# Ccdc168, Coiled-coil domain containing 168, Mus musculus [A0A571BEV2]

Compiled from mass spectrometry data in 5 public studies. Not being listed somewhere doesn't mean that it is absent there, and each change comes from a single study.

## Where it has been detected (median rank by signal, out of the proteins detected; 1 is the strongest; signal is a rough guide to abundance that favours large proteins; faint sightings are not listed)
  bone marrow stromal cells; rank 540 of 800 (1 study)
  cortex; rank 1300 of 2500 (1 study)
  heart infarct border zone; rank 1800 of 2900 (1 study)
  splenic red pulp macrophages; rank 4200 of 6400 (1 study)

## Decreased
  epididymal spermatozoa of adult C57BL/6J mice; Tekt5 knockout vs wild type: 3.1x (n=3)